Title: CIT (Citron Rho-interacting kinase) in Homo sapiens (entries 1 to 214 of 644)

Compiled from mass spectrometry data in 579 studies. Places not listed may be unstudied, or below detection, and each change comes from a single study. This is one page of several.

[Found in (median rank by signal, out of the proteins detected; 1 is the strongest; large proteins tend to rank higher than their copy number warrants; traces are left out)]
- prefrontal cortex; rank 210 of 8500 (1 study)
- LM2 cells; rank 200 of 7400 (1 study)
- K029A cells; rank 270 of 6600 (1 study)
- oocytes; rank 170 of 1900 (1 study)
- NCI-H2030 cells; rank 360 of 6200 (1 study)
- A549-hACE2 cells (Homo sapiens with Severe acute respiratory syndrome coronavirus 2); rank 390 of 6700 (1 study)
- A549-hACE2 cells; rank 420 of 6700 (1 study)
- MEL202 R625G-DEG cells; rank 520 of 7900 (1 study)
- OCI-Ly1 cells; rank 520 of 7900 (1 study)
- KBM-7 cells; rank 540 of 7500 (1 study)
- 1BR3-hTERT cells; rank 550 of 7400 (1 study)
- embryoid bodies; rank 550 of 7200 (1 study)
- cholangiocytes; rank 560 of 7500 (1 study)
- NALM-6 cells; rank 660 of 8100 (1 study)
- fibroblasts (Homo sapiens with Murine respirovirus); rank 700 of 7300 (1 study)
- TIG-3 cells; rank 680 of 6700 (1 study)
- glioblastoma stem cells; rank 420 of 2500 (1 study)
- Ewing sarcoma cells; rank 740 of 7300 (1 study)
- A549 cells (Homo sapiens with Simian adenovirus Y25 with Severe acute respiratory syndrome coronavirus 2); rank 700 of 6400 (1 study)
- renal proximal tubular epithelial cells (Homo sapiens with BK polyomavirus); rank 850 of 7500 (1 study)
- foreskin fibroblasts; rank 850 of 7200 (1 study)
- renal proximal tubular epithelial cells; rank 880 of 7500 (1 study)
- BT-20 cells; rank 960 of 8100 (1 study)
- 1321N1 cells; rank 1100 of 11000 (1 study)
- HFFF-TERT fibroblasts (Homo sapiens with Vaccinia virus); rank 890 of 6900 (2 studies, 730 to 1000)
- entorhinal cortex; rank 740 of 4800 (1 study)
- trophectoderm-like cells; rank 1000 of 8600 (1 study)
- white matter; rank 740 of 4700 (2 studies, 610 to 880)
- T-ALL cells; rank 940 of 7500 (1 study)
- CA1 region of hippocampus; rank 840 of 5300 (1 study)
- giant cell tumor of bone cells; rank 970 of 7000 (1 study)
- osteosarcoma cells; rank 990 of 7100 (1 study)
- A549-ACE2 cells; rank 920 of 6000 (2 studies, 280 to 1600)
- CHME3 cells; rank 740 of 3800 (1 study)
- HFFF-TERT fibroblasts; rank 1000 of 6900 (2 studies, 940 to 1100)
- Panc 10.05 cells; rank 920 of 5500 (1 study)
- MDA-MB-231-LM2 cells; rank 930 of 5600 (1 study)
- fibroblasts; rank 1000 of 6800 (5 studies, 690 to 3400)
- HLE-B3 cells; rank 860 of 4600 (1 study)
- D283 Med cells; rank 1300 of 9600 (1 study)
- ML-2 cells; rank 980 of 5800 (1 study)
- CuFi-5 cells; rank 830 of 3700 (1 study)
- A549-ACE2 cells (Homo sapiens with Severe acute respiratory syndrome coronavirus 2); rank 1100 of 6000 (2 studies, 440 to 1700)
- RCC4 cells; rank 1100 of 6300 (1 study)
- urothelial cells (Homo sapiens with BK polyomavirus); rank 1300 of 7500 (1 study)
- urothelial cells; rank 1300 of 7500 (1 study)
- ACHN cells; rank 860 of 3400 (1 study)
- hippocampus; rank 990 of 4200 (3 studies, 890 to 2000)
- SK-MEL-28 cells; rank 1600 of 11000 (1 study)
- cervical squamous cell carcinoma cells; rank 1200 of 6300 (1 study)
- luminal progenitor cells; rank 1200 of 5800 (1 study)
- HaCaT cells (Homo sapiens with Human alphaherpesvirus 1); rank 1200 of 5800 (1 study)
- SW1990 cells; rank 1400 of 7000 (1 study)
- HD-MB03 cells; rank 1100 of 4300 (2 studies, 800 to 1300)
- osteoblasts; rank 1500 of 7100 (1 study)
- LX-2 cells; rank 1500 of 7300 (2 studies, 1300 to 1700)
- OPM-2 cells; rank 1600 of 8100 (1 study)
- HFE145 cells; rank 870 of 2400 (1 study)
- colon organoids; rank 1600 of 7500 (1 study)
- HT-1080 cells; rank 1800 of 8500 (2 studies, 1600 to 1900)
- cerebral cortex; rank 1400 of 5500 (5 studies, 960 to 3800)
- WM239A cells; rank 1600 of 7200 (1 study)
- A549 cells (Homo sapiens with Influenza B virus); rank 1400 of 5300 (1 study)
- SNU-423 cells; rank 1600 of 6600 (1 study)
- TEX cells; rank 1600 of 6800 (1 study)
- LNCaP AI cells; rank 1600 of 6700 (1 study)
- A549 cells (Homo sapiens with Severe acute respiratory syndrome coronavirus 2); rank 1300 of 4500 (3 studies, 1300 to 1600)
- temporal cortex; rank 1400 of 4800 (2 studies, 1200 to 1600)
- KM12SM cells; rank 1600 of 6700 (1 study)
- tumor interstitial fluid; rank 950 of 2200 (1 study)
- KM12L4a cells; rank 1500 of 5600 (1 study)
- HCCLM3 cells; rank 1500 of 5800 (1 study)
- U2OS cells; rank 1700 of 6600 (13 studies, middle half 1300 to 2200)
- UM-UC-3 cells; rank 1500 of 5200 (1 study)
- EGI-1 cells; rank 1600 of 5800 (1 study)
- MCF7 and T47D cells; rank 1800 of 7400 (1 study)
- premotor cortex; rank 1300 of 3700 (1 study)
- HFFF2 cells (Homo sapiens with Human betaherpesvirus 5); rank 1800 of 6800 (1 study)
- intracellular in epithelial cells (Pseudomonas aeruginosa with Homo sapiens); rank 1400 of 4200 (1 study)
- A549 cells (Homo sapiens with Human adenovirus C serotype 5); rank 1600 of 5600 (1 study)
- A549-ACE2 cells (Homo sapiens with Severe acute respiratory syndrome-related coronavirus); rank 1600 of 5700 (1 study)
- DKFZ-BT40 cells; rank 1600 of 5600 (1 study)
- NB1 cells; rank 2000 of 8300 (2 studies, 1200 to 2800)
- 2-cell embryo; rank 1700 of 6100 (1 study)
- germinal vesicle oocytes; rank 1700 of 6000 (1 study)
- LS1034 cells; rank 2000 of 7900 (1 study)
- A375 cells; rank 1900 of 6800 (7 studies, 420 to 5600)
- HEK293 Flp-In cells; rank 2100 of 8400 (1 study)
- A1847 cells; rank 1500 of 4400 (1 study)
- middle temporal gyrus; rank 1300 of 3200 (1 study)
- bone marrow mesenchymal stem cells; rank 1700 of 5500 (2 studies, 1000 to 2400)
- MD55A3 cells; rank 2000 of 7700 (1 study)
- pancreas; rank 1900 of 6200 (1 study)
- AsPC-1 cells; rank 1800 of 5300 (2 studies, 1700 to 1800)
- AC16 cells (Homo sapiens with Severe acute respiratory syndrome coronavirus 2); rank 1600 of 4400 (1 study)
- HUVEC-CS cells; rank 1900 of 5900 (1 study)
- KYSE-270 cells; rank 2200 of 8300 (1 study)
- MelJuSo cells; rank 2000 of 6700 (1 study)
- OVCAR-8 cells; rank 2000 of 6300 (2 studies, 570 to 3300)
- SKOV3-IP1 cells; rank 2000 of 6300 (1 study)
- A549 cells (Homo sapiens with Influenza A virus); rank 2100 of 7100 (4 studies, 1100 to 3000)
- skull; rank 1800 of 5100 (1 study)
- OCI-AML3 cells; rank 1800 of 5200 (2 studies)
- SU.86.86 cells; rank 2200 of 7900 (1 study)
- LP-1 cells; rank 2300 of 8100 (1 study)
- DKFZ-BT66 cells; rank 1900 of 5700 (1 study)
- stem cell-derived cerebral organoids; rank 1900 of 5600 (1 study)
- LS180 cells; rank 2600 of 11000 (1 study)
- MKN45 cells; rank 1300 of 2400 (1 study)
- T47D cells; rank 1900 of 5600 (3 studies, 1200 to 2100)
- PNT1A cells; rank 1900 of 5300 (1 study)
- MOLT-4 cells; rank 1900 of 5600 (2 studies, 1800 to 2000)
- RC-K8 cells; rank 2300 of 7800 (1 study)
- sensorimotor cortex; rank 1500 of 3200 (1 study)
- A-498 cells; rank 2200 of 7400 (1 study)
- iPSC-derived midbrain progenitor cells; rank 2100 of 6700 (1 study)
- embryonic stem cells; rank 2200 of 7100 (6 studies, 550 to 3800)
- glioma stem cells; rank 2200 of 7000 (3 studies, 1400 to 2500)
- BLM cells; rank 2300 of 7700 (1 study)
- gastric cancer cell lines; rank 2300 of 7500 (1 study)
- HT-29 cells; rank 2400 of 8300 (4 studies, 330 to 4500)
- KCNR cells; rank 2500 of 8700 (1 study)
- vertebra; rank 2000 of 5700 (1 study)
- colorectal cancer organoids; rank 2100 of 6200 (1 study)
- ovarian clear cell carcinoma cells; rank 2100 of 6100 (1 study)
- cancer cell lines; rank 2200 of 6900 (2 studies, 1800 to 2700)
- HMC3 cells; rank 2400 of 8100 (2 studies, 2300 to 2500)
- BJ-5ta cells; rank 2200 of 6400 (1 study)
- A549 cells; rank 2300 of 6900 (19 studies, middle half 1500 to 2700)
- SW480 cells; rank 2300 of 6900 (7 studies, 1400 to 4100)
- MAST109 cells; rank 2500 of 8700 (1 study)
- Hep3B2.1-7 cells; rank 2200 of 6600 (1 study)
- HFFF-TERT fibroblasts (Homo sapiens with human cytomegalovirus); rank 2100 of 5800 (1 study)
- triple-negative breast cancer cells; rank 1300 of 2300 (1 study)
- Hs 578T cells; rank 2100 of 5600 (2 studies, 2000 to 2100)
- H9 embryonic stem cells; rank 1900 of 4600 (1 study)
- mesangial cells; rank 2300 of 6800 (1 study)
- MIA PaCa-2 cells; rank 2200 of 6100 (8 studies, middle half 980 to 2800)
- EA.hy926 cells; rank 2500 of 7900 (2 studies, 2200 to 2800)
- intestinal epithelial cell monolayers; rank 2100 of 5500 (1 study)
- MDA-MB-231 cells; rank 2100 of 5700 (22 studies, middle half 1200 to 2600)
- 293T cells (Homo sapiens with Severe acute respiratory syndrome coronavirus 2); rank 2500 of 7600 (1 study)
- 293T cells; rank 2500 of 7600 (1 study)
- COR-L24 cells; rank 2600 of 8500 (1 study)
- vertebra bone marrow; rank 2200 of 5400 (1 study)
- pelvis bone marrow; rank 2200 of 5500 (1 study)
- SUM159PT cells; rank 2300 of 6000 (4 studies, 1400 to 2900)
- KM12 cells; rank 2200 of 5500 (2 studies, 1600 to 2700)
- HAP1 cells; rank 2500 of 7100 (10 studies, middle half 1900 to 3400)
- KM12C cells; rank 2400 of 6800 (1 study)
- Caco-2 cells; rank 2200 of 5700 (4 studies, 790 to 3100)
- colon goblet cells; rank 2400 of 6800 (1 study)
- SW620 cells; rank 2500 of 6800 (3 studies, 2400 to 4400)
- cardiac organoids; rank 2400 of 6600 (1 study)
- Ramos cells; rank 2500 of 6700 (2 studies, 2300 to 2600)
- HepG2 cells; rank 2600 of 7700 (9 studies, middle half 2300 to 4300)
- HaCaT cells; rank 2800 of 8400 (3 studies, 1200 to 3100)
- iPSC-derived cortical neurons; rank 2000 of 4600 (1 study)
- NCI-H660 cells; rank 3000 of 9500 (1 study)
- iPSC-derived neurons; rank 2600 of 7400 (2 studies, 1100 to 4200)
- BT-549 cells; rank 2600 of 7000 (3 studies, 390 to 2700)
- pelvis; rank 2300 of 5400 (1 study)
- MDA-MB-468 cells; rank 2500 of 6700 (3 studies, 2300 to 3800)
- cerebellum; rank 1900 of 3800 (1 study)
- Mast97 cells; rank 2900 of 8700 (1 study)
- cerebral organoids; rank 1900 of 3700 (2 studies, 1100 to 2700)
- hTERT RPE-1 cells; rank 2600 of 7100 (3 studies, 2600 to 3900)
- Calu-3 cells (Homo sapiens with Severe acute respiratory syndrome coronavirus 2); rank 2700 of 7400 (2 studies, 2300 to 3100)
- GAMG cells; rank 2600 of 7000 (2 studies, 2000 to 3200)
- LPS141 cells; rank 2600 of 6600 (1 study)
- 451Lu cells; rank 2000 of 4000 (1 study)
- ERα-CALUX cells; rank 2200 of 4700 (1 study)
- dentate gyrus; rank 2200 of 4900 (1 study)
- BT-474 cells; rank 2400 of 5800 (4 studies, 1800 to 3800)
- TT cells; rank 2900 of 8100 (1 study)
- SIG-M5 cells; rank 2500 of 5800 (1 study)
- brain; rank 2200 of 4700 (5 studies, 1400 to 3000)
- Huh7 cells; rank 2800 of 7500 (8 studies, middle half 2300 to 4100)
- HCT116 cells; rank 2700 of 7000 (12 studies, middle half 2300 to 4400)
- skin fibroblasts; rank 2100 of 4100 (4 studies, 1400 to 2400)
- SK-BR-3 cells; rank 2400 of 5600 (1 study)
- hESC-derived organoids; rank 2800 of 7200 (1 study)
- induced pluripotent stem cells; rank 2800 of 7500 (12 studies, middle half 1800 to 3700)
- HPAC cells; rank 2600 of 6100 (1 study)
- IMR-90 cells; rank 2900 of 7500 (1 study)
- transplanted colon organoids; rank 2300 of 4700 (1 study)
- THP-1 cells; rank 2600 of 6000 (9 studies, middle half 1900 to 2900)
- Huh7 cells (Homo sapiens with Severe acute respiratory syndrome coronavirus 2); rank 2600 of 5900 (2 studies, 2500 to 2600)
- MCF-7 cells; rank 2700 of 6600 (17 studies, middle half 1600 to 3800)
- RPTEC/TERT1 cells; rank 2100 of 4000 (1 study)
- cultured cancer cells; rank 3100 of 8300 (1 study)
- BE(2)-C cells; rank 2500 of 5400 (2 studies, 1500 to 3500)
- PC-3 cells; rank 2800 of 6900 (5 studies, 2400 to 5500)
- Caco-2 cells (Homo sapiens with Severe acute respiratory syndrome coronavirus 2); rank 2400 of 5100 (4 studies, 1900 to 3100)
- GP2d cells; rank 2700 of 6200 (1 study)
- iPSC-derived astrocytes (Homo sapiens with JC polyomavirus); rank 3000 of 7600 (1 study)
- A431 cells; rank 3000 of 8000 (2 studies, 2800 to 3300)
- NCI-H929 cells; rank 3100 of 8500 (1 study)
- DU145 cells; rank 2700 of 6200 (2 studies)
- DAOY cells; rank 2800 of 7000 (1 study)
- SK-N-BE(2) cells (Homo sapiens with Human alphaherpesvirus 3); rank 2500 of 5600 (1 study)
- HK-2 cells (Homo sapiens with Severe acute respiratory syndrome coronavirus 2); rank 2200 of 4300 (1 study)
- HEK293T cells; rank 2900 of 7000 (21 studies, middle half 2200 to 4300)
- Huh7 cells (Homo sapiens with MERS coronavirus); rank 2800 of 6900 (1 study)
- C-28/I2 cells; rank 2100 of 3800 (1 study)
- OV81.2 cells; rank 2900 of 7200 (1 study)
- lung tumor; rank 2900 of 6800 (2 studies, 2600 to 3100)
- cancer-associated fibroblasts; rank 2800 of 6400 (1 study)
- KARPAS-45 cells; rank 2000 of 3400 (1 study)
- SK-MEL-147 cells; rank 3100 of 8000 (1 study)
- gingival fibroblasts (Homo sapiens with Human alphaherpesvirus 1); rank 2500 of 5200 (1 study)
- AML cells; rank 2700 of 6000 (3 studies, 2600 to 3200)
- T2 cells; rank 2400 of 4700 (1 study)
- SNU-C5 cells (Homo sapiens with Escherichia coli); rank 3400 of 9100 (1 study)